ZFP90 – Zinc finger protein 90 homolog in Homo sapiens

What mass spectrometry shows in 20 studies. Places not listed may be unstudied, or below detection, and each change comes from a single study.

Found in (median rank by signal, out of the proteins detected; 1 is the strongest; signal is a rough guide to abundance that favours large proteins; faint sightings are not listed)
- THP-1 cells; #3100 of 4800 (1 study)
- CD34+ hematopoietic stem/progenitor cells; #4200 of 7000 (1 study)
- MAST109 cells; #5400 of 8700 (1 study)
- Mast97 cells; #6100 of 8700 (1 study)

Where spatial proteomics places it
- nucleus; NCI-H1568 cells, NCI-H1975 cells, NCI-H2009 cells, NCI-H727 cells, iNeurons

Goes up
- Torin plus ATR inhibitor vs Torin alone — cultured human cells (FamB set) — 1.6-fold (n=4)
- doxycycline-induced SPG7 E409Q vs uninduced (DMSO) — human HEK cells with inducible His-tagged SPG7 — 1.7-fold (n=5)
- 8 uM Bortezomib (4 h) vs untreated, proliferative cells — human IMR90 lung fibroblasts — 1.5-fold (n=4)
- day 8 vs day 0 of neuronal differentiation — H9 human embryonic stem cells differentiating into induced neurons by NGN2 induction — 1.5-fold (n=2)
- day 10 vs day 0 of neuronal differentiation — H9 human embryonic stem cells differentiating into induced neurons by NGN2 induction — 1.5-fold (n=2)
- day 12 vs day 0 of neuronal differentiation — H9 human embryonic stem cells differentiating into induced neurons by NGN2 induction — 1.6-fold (n=2)
- day 7 of neuronal differentiation vs undifferentiated iPSCs — human KOLF2.1J iPSCs differentiated into neurons in culture — 3.9-fold (n=5)
- day 10 of neuronal differentiation vs undifferentiated iPSCs — human KOLF2.1J iPSCs differentiated into neurons in culture — 2.4-fold (n=5)
- day 14 of neuronal differentiation vs undifferentiated iPSCs — human KOLF2.1J iPSCs differentiated into neurons in culture — 1.8-fold (n=5)

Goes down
- MLN4924 vs DMSO in complete medium — human HEK293T cells — 1.9-fold (n=4)
- MLN4924 vs DMSO in cysteine-free medium — human HEK293T cells — 1.8-fold (n=4)
- day 1 vs day 0 of neuronal differentiation — H9 human embryonic stem cells differentiating into induced neurons by NGN2 induction — 1.6-fold (n=2)
- iPSC 201B7 vs parental dermal fibroblasts — human induced pluripotent stem cells 201B7 vs human dermal fibroblasts HDF1388 in culture — 3.7-fold (n=3)
- hepatocellular carcinoma tumor vs adjacent non-tumor tissue — liver tissue from patients with hepatocellular carcinoma — 3.7-fold (n=124)
- compound T (48 h) vs DMSO — human NCI-H660 cells — 1.5-fold (n=3)
- H2O2 (60 min) vs untreated — chromatin fraction of human U2OS cells — quantified only in untreated (n=4)

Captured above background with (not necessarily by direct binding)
- guanidine-extracted ECM-enriched fraction vs tissue lysis buffer soluble fraction — engineered vascular tissues (fibrin-based 3D hydrogels) from primary human aortic smooth muscle cells, deglycosylated — quantified only in GuHCl ECM (n=7)
- PRICKLE2 miniTurboID vs miniTurboID alone — streptavidin pull-downs of biotinylated proteins from human HEK293 T-REx cells expressing miniTurboID-V5 — 6.3-fold (n=5)
- PRICKLE3 miniTurboID vs miniTurboID alone — streptavidin pull-downs of biotinylated proteins from human HEK293 T-REx cells expressing miniTurboID-V5 — 6.2-fold (n=5)

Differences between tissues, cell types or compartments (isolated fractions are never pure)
- nucleus vs cytosol, resting cells — Homo sapiens CD4+ T cells — 2.2-fold higher (n=3)

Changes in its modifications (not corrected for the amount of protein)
- S406 phosphorylation (Q8TF47): 10% serum (10 min) vs untreated — human DLD-1 cells — 3.4-fold lower (n=4)
- S406 phosphorylation (Q8TF47): vvDD-IL2 vaccinia virus infection vs mock — human PANC-1 pancreatic carcinoma cells — 1.4-fold lower (n=4)